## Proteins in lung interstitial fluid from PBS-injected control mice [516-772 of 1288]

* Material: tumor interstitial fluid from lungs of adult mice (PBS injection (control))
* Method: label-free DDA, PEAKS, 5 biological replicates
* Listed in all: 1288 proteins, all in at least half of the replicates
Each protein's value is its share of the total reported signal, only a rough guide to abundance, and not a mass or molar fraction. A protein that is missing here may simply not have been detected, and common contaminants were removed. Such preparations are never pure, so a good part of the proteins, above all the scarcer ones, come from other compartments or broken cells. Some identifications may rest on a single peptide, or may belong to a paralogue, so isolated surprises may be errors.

* Akap5: 45 ppm, annotated in: postsynaptic recycling endosome membrane and cell projection
* Tars1: 45 ppm, annotated in: cytoplasm
* Pa2g4: 45 ppm, annotated in: cytoplasm and nucleus
* Rpl18: 45 ppm, annotated in: cytoplasm and cytosol
* Pgm3: 45 ppm
* Psmb7: 45 ppm, annotated in: cytoplasm and nucleus
* Psmc4: 44 ppm, annotated in: cytoplasm and nucleus
* Asl: 44 ppm
* Rpl6: 44 ppm, annotated in: cytoplasm and cytosol
* Rpl4: 43 ppm, annotated in: cytoplasm
* Rpl12: 43 ppm, annotated in: cytoplasm
* Sh3bgrl3: 42 ppm, annotated in: cytoplasm and cytosol
* Atox1: 42 ppm
* Copb1: 42 ppm, annotated in: cytoplasm and Golgi
* Psmd13: 42 ppm
* Psmd5: 42 ppm
* Fh: 42 ppm, annotated in: mitochondrion and cytoplasm
* Cdc37: 42 ppm, annotated in: cytoplasm
* Arcn1: 41 ppm, annotated in: cytoplasm and Golgi
* Ptpn11: 41 ppm, annotated in: cytoplasm
* Qsox1: 41 ppm, annotated in: Golgi and secreted
* Uba2: 41 ppm, annotated in: cytoplasm and nucleus
* Get3: 41 ppm, annotated in: cytoplasm and endoplasmic reticulum
* Snx1: 41 ppm, annotated in: endosome membrane and Golgi
* Actn4: 40 ppm, annotated in: nucleus and cytoplasm
* Tns3: 40 ppm, annotated in: cell junction and focal adhesion
* Ddah2: 40 ppm, annotated in: cytoplasm and mitochondrion
* Sptbn1: 40 ppm, annotated in: cytoplasm and cytoskeleton
* Acp1: 40 ppm, annotated in: cytoplasm
* Apcs: 39 ppm, annotated in: secreted
* Adipoq: 39 ppm, annotated in: secreted
* Tgm2: 39 ppm, annotated in: cytoplasm and cytosol
* Gfus: 39 ppm
* Sae1: 39 ppm, annotated in: nucleus
* Pfkm: 39 ppm, annotated in: cytoplasm and cell projection
* Cyb5r3: 38 ppm, annotated in: endoplasmic reticulum and mitochondrion
* Ptgr2: 38 ppm, annotated in: cytoplasm
* Akr7a2: 38 ppm, annotated in: mitochondrion and Golgi
* Rab14: 37 ppm, annotated in: recycling endosome and early endosome membrane
* Rps16: 37 ppm, annotated in: cytoplasm and nucleus
* Psmd7: 37 ppm
* Galk1: 37 ppm
* Mvp: 37 ppm, annotated in: cytoplasm and nucleus
* Ipo5: 37 ppm, annotated in: cytoplasm and nucleus
* Pgp: 36 ppm
* Septin4: 36 ppm, annotated in: cytoplasm and cell projection
* Aprt: 36 ppm, annotated in: cytoplasm
* Ddi2: 36 ppm, annotated in: cytoplasm and cytosol
* Lasp1: 36 ppm, annotated in: cytoplasm and cell cortex
* Hars1: 36 ppm, annotated in: cytoplasm
* H2-Q10: 36 ppm, annotated in: membrane
* Cops2: 36 ppm, annotated in: cytoplasm and nucleus
* Cope: 36 ppm, annotated in: cytoplasm and Golgi
* Tbca: 36 ppm, annotated in: cytoplasm and cytoskeleton
* Hnrnpd: 35 ppm, annotated in: nucleus and cytoplasm
* Pgam2: 35 ppm
* Pfkp: 35 ppm, annotated in: cytoplasm
* Il1rap: 35 ppm, annotated in: cell membrane and secreted
* Rpl7a: 35 ppm, annotated in: cytoplasm
* Psmd14: 35 ppm
* Gart: 35 ppm
* Ahsa1: 35 ppm, annotated in: cytoplasm and cytosol
* Ca8: 35 ppm
* Hdhd2: 35 ppm
* Xpnpep1: 34 ppm, annotated in: cytoplasm and cytosol
* Pacsin2: 34 ppm, annotated in: cytoplasm and cytoskeleton
* Rars1: 34 ppm, annotated in: cytoplasm and cytosol
* Ctsc: 34 ppm, annotated in: lysosome
* Myl9: 34 ppm, annotated in: cytoplasm and cytoskeleton
* Nudc: 34 ppm, annotated in: cytoplasm and cytoskeleton
* Trim16: 34 ppm, annotated in: cytoplasm
* Cops3: 34 ppm, annotated in: cytoplasm and nucleus
* Mtap: 33 ppm, annotated in: cytoplasm and nucleus
* As3mt: 33 ppm, annotated in: cytoplasm and cytosol
* Rpia: 33 ppm
* Ppp3ca: 33 ppm, annotated in: cytoplasm and cell membrane
* Rab5c: 33 ppm, annotated in: cell membrane and early endosome membrane
* Psmd4: 32 ppm
* Rps15a: 32 ppm, annotated in: cytoplasm and nucleus
* Mat2a: 32 ppm
* Eif4a2: 32 ppm
* Crk: 32 ppm, annotated in: cytoplasm and cell membrane
* Rps8: 31 ppm, annotated in: cytoplasm and membrane
* Pdlim5: 31 ppm, annotated in: postsynaptic density and presynapse
* Rpl7: 31 ppm, annotated in: cytoplasm
* Vwf: 31 ppm, annotated in: secreted and extracellular space
* Kars1: 31 ppm, annotated in: cytoplasm and cytosol
* S100a4: 31 ppm, annotated in: secreted and nucleus
* Twf2: 31 ppm, annotated in: cytoplasm and cytoskeleton
* Tubal3: 30 ppm, annotated in: cytoplasm and cytoskeleton
* Gmppb: 30 ppm, annotated in: cytoplasm
* Acyp1: 30 ppm
* Copg1: 30 ppm, annotated in: cytoplasm and cytosol
* Coro1c: 30 ppm, annotated in: cell membrane and cell projection
* Mapk1: 30 ppm, annotated in: cytoplasm and cytoskeleton
* Thbs1: 30 ppm, annotated in: secreted and cell surface
* Ranbp1: 30 ppm
* Atp6v1h: 30 ppm, annotated in: cytoplasmic vesicle and clathrin-coated vesicle membrane
* Itpa: 29 ppm, annotated in: cytoplasm
* Aars1: 29 ppm, annotated in: cytoplasm and nucleus
* Sec14l4: 29 ppm
* Csad: 29 ppm
* Etfa: 29 ppm, annotated in: mitochondrion
* Aldh1a2: 29 ppm, annotated in: cytoplasm
* Mpst: 29 ppm, annotated in: cytoplasm and mitochondrion
* Vasp: 29 ppm, annotated in: cytoplasm and cytoskeleton
* Hsph1: 29 ppm, annotated in: cytoplasm and nucleus
* Lxn: 28 ppm, annotated in: cytoplasm
* Limch1: 28 ppm, annotated in: cytoplasm and cytoskeleton
* Ctsh: 28 ppm, annotated in: lysosome
* Rpl5: 28 ppm, annotated in: cytoplasm and nucleus
* Fmo2: 28 ppm, annotated in: microsome membrane and endoplasmic reticulum
* Lrrfip1: 28 ppm, annotated in: nucleus and cytoplasm
* Hadh: 28 ppm, annotated in: mitochondrion and nucleus
* Psmd8: 28 ppm
* Rida: 28 ppm, annotated in: cytoplasm and nucleus
* Gspt1: 28 ppm
* Dctn1: 27 ppm, annotated in: cytoplasm and cytoskeleton
* Hnrnpa2b1: 27 ppm, annotated in: nucleus and nucleoplasm
* Gstt2: 27 ppm, annotated in: cytoplasm and cytosol
* Skp1: 27 ppm
* Tst: 27 ppm, annotated in: mitochondrion
* Hnrnpab: 27 ppm, annotated in: nucleus and cytoplasm
* Sri: 27 ppm, annotated in: cytoplasm and sarcoplasmic reticulum membrane
* Hyi: 27 ppm
* Fhod1: 27 ppm, annotated in: cytoplasm and cytosol
* Swap70: 27 ppm, annotated in: cytoplasm and cell membrane
* Gpd1l: 27 ppm, annotated in: cytoplasm
* Psmb10: 26 ppm, annotated in: cytoplasm and nucleus
* Cavin2: 26 ppm, annotated in: cytoplasm and cytosol
* Guk1: 26 ppm, annotated in: photoreceptor inner segment and cytoplasm
* Pdia6: 26 ppm, annotated in: endoplasmic reticulum and cell membrane
* Acaa2: 26 ppm, annotated in: mitochondrion
* Fermt3: 26 ppm, annotated in: cell projection and podosome
* Acap2: 26 ppm, annotated in: endosome membrane and cell membrane
* Ndrg2: 26 ppm, annotated in: cytoplasm and perinuclear region
* Eif2s1: 26 ppm, annotated in: cytoplasm and stress granule
* Tpd52: 26 ppm
* Rdx: 26 ppm, annotated in: cell membrane and cytoplasm
* Mat2b: 26 ppm
* Cyfip1: 26 ppm, annotated in: cytoplasm and perinuclear region
* Serpinf1: 25 ppm, annotated in: secreted and melanosome
* Rpl3: 25 ppm, annotated in: nucleus and nucleolus
* Cyrib: 25 ppm, annotated in: membrane and mitochondrion
* Strap: 25 ppm, annotated in: cytoplasm and nucleus
* Cops5: 25 ppm, annotated in: cytoplasm and cytosol
* Sftpa1: 24 ppm, annotated in: secreted and extracellular space
* Rps7: 24 ppm, annotated in: cytoplasm and cytoskeleton
* Nedd8: 24 ppm, annotated in: nucleus
* Gstm5: 24 ppm, annotated in: cytoplasm
* Rps4x: 24 ppm, annotated in: cytoplasm and nucleus
* Vps29: 24 ppm, annotated in: cytoplasm and membrane
* Rpl17: 24 ppm, annotated in: cytoplasm
* Agt: 24 ppm, annotated in: secreted
* Huwe1: 24 ppm, annotated in: cytoplasm and nucleus
* Lypla1: 24 ppm, annotated in: cytoplasm and cell membrane
* Cnn3: 24 ppm
* Idh2: 24 ppm, annotated in: mitochondrion
* Pdcd6ip: 24 ppm, annotated in: cytoplasm and cytosol
* Uba3: 24 ppm
* Ppp2r2a: 24 ppm
* Hnrnpa3: 23 ppm, annotated in: nucleus
* Etfb: 23 ppm, annotated in: mitochondrion
* Ykt6: 23 ppm, annotated in: cytoplasm and cytosol
* Flii: 23 ppm, annotated in: nucleus and cytoplasm
* Pde5a: 23 ppm
* Rps9: 23 ppm, annotated in: cytoplasm and nucleus
* Prmt1: 23 ppm, annotated in: nucleus and nucleoplasm
* Ppp1cb: 23 ppm, annotated in: cytoplasm and nucleus
* Nqo2: 23 ppm, annotated in: cytoplasm
* Ddx39b: 23 ppm, annotated in: nucleus and cytoplasm
* Apob: 23 ppm, annotated in: cytoplasm and secreted
* Akr1b8: 23 ppm, annotated in: cytoplasm
* Apoa2: 23 ppm, annotated in: secreted
* Tuba1c: 23 ppm, annotated in: cytoplasm and cytoskeleton
* Npc2: 23 ppm, annotated in: secreted and endoplasmic reticulum
* Ostf1: 23 ppm, annotated in: cytoplasm
* Dync1li2: 22 ppm, annotated in: cytoplasm and cytoskeleton
* S100a1: 22 ppm, annotated in: cytoplasm and sarcoplasmic reticulum
* Ppp5c: 22 ppm, annotated in: nucleus and cytoplasm
* Dhdh: 22 ppm
* Cops8: 22 ppm, annotated in: cytoplasm and nucleus
* Rps6ka3: 22 ppm, annotated in: nucleus and cytoplasm
* Stat1: 21 ppm, annotated in: cytoplasm and nucleus
* Cse1l: 21 ppm, annotated in: cytoplasm and nucleus
* Ubr4: 21 ppm, annotated in: cytoplasm and cytoskeleton
* Rps21: 21 ppm, annotated in: cytoplasm and cytosol
* Rps20: 21 ppm, annotated in: cytoplasm
* Syncrip: 21 ppm, annotated in: nucleus and nucleoplasm
* Rps6: 21 ppm, annotated in: cytoplasm and nucleus
* Crym: 21 ppm, annotated in: cytoplasm
* Ufm1: 21 ppm, annotated in: nucleus and cytoplasm
* Arpc1a: 21 ppm, annotated in: cytoplasm and cytoskeleton
* Appl1: 21 ppm, annotated in: early endosome membrane and nucleus
* Clic5: 21 ppm, annotated in: Golgi and cytoplasm
* Rigi: 21 ppm, annotated in: cytoplasm and cell projection
* Rpl14: 21 ppm, annotated in: cytoplasm
* Uchl3: 21 ppm, annotated in: cytoplasm
* Plpbp: 21 ppm
* Gprc5a: 21 ppm, annotated in: cell membrane
* Ppid: 21 ppm, annotated in: cytoplasm and nucleus
* Anp32e: 20 ppm, annotated in: cytoplasm and nucleus
* Tpm1: 20 ppm, annotated in: cytoplasm and cytoskeleton
* Camk1: 20 ppm, annotated in: cytoplasm and nucleus
* Rps14: 20 ppm, annotated in: cytoplasm and nucleus
* Pfdn5: 20 ppm, annotated in: nucleus
* Lactb2: 20 ppm, annotated in: mitochondrion
* Scrn1: 20 ppm, annotated in: cytoplasm
* Aco2: 20 ppm, annotated in: mitochondrion
* Dag1: 20 ppm, annotated in: secreted and extracellular space
* Pafah1b3: 20 ppm, annotated in: cytoplasm
* Gfpt1: 20 ppm
* Nit2: 20 ppm, annotated in: cytoplasm
* Apoc1: 19 ppm, annotated in: secreted
* Rpl22: 19 ppm, annotated in: cytoplasm
* Serpina1c: 19 ppm, annotated in: secreted
* Rad23b: 19 ppm, annotated in: nucleus and cytoplasm
* Ttll12: 19 ppm, annotated in: cytoplasm and midbody
* Carhsp1: 19 ppm, annotated in: cytoplasm and p-body
* Pfdn2: 19 ppm, annotated in: nucleus and cytoplasm
* Rps28: 19 ppm, annotated in: cytoplasm and cytosol
* Ube2k: 19 ppm, annotated in: cytoplasm
* Oat: 19 ppm, annotated in: mitochondrion
* Mup2: 19 ppm, annotated in: secreted
* Hspd1: 19 ppm, annotated in: mitochondrion
* Dynlt3: 19 ppm, annotated in: nucleus and cytoplasm
* Cuta: 19 ppm
* Farsb: 19 ppm, annotated in: cytoplasm
* Dhrs11: 18 ppm, annotated in: secreted
* Actn1: 18 ppm, annotated in: cytoplasm and cytoskeleton
* Gsk3b: 18 ppm, annotated in: cytoplasm and nucleus
* Rps3a: 18 ppm, annotated in: cytoplasm and nucleus
* Rab6a: 18 ppm, annotated in: Golgi and cytoplasmic vesicle
* Nit1: 18 ppm, annotated in: mitochondrion and cytoplasm
* Kctd12: 18 ppm, annotated in: presynaptic cell membrane and postsynaptic cell membrane
* Ddah1: 18 ppm
* Clec3b: 18 ppm, annotated in: secreted
* Apom: 18 ppm, annotated in: secreted
* Stard10: 18 ppm, annotated in: cell projection and cilium
* Copz1: 18 ppm, annotated in: cytoplasm and Golgi
* Tsnax: 18 ppm, annotated in: cytoplasm and perinuclear region
* Cab39: 18 ppm, annotated in: cytoplasm
* Rpl23: 18 ppm, annotated in: cytoplasm
* Srm: 18 ppm
* Ace: 18 ppm, annotated in: cell membrane and cytoplasm
* Lars1: 17 ppm, annotated in: cytoplasm
* Stmn1: 17 ppm, annotated in: cytoplasm and cytoskeleton
* Afm: 17 ppm, annotated in: secreted
* Pltp: 17 ppm, annotated in: secreted and nucleus
* Crlf3: 17 ppm, annotated in: cytoplasm
* Cops6: 17 ppm, annotated in: cytoplasm and nucleus
* Efhd2: 17 ppm, annotated in: membrane raft
* Rab5b: 17 ppm, annotated in: cell membrane and early endosome membrane
* Pxn: 17 ppm, annotated in: cytoplasm and cytoskeleton
* Slk: 17 ppm, annotated in: cytoplasm
* Rpl23a: 17 ppm, annotated in: cytoplasm and nucleus
* Prkar1a: 17 ppm, annotated in: cell membrane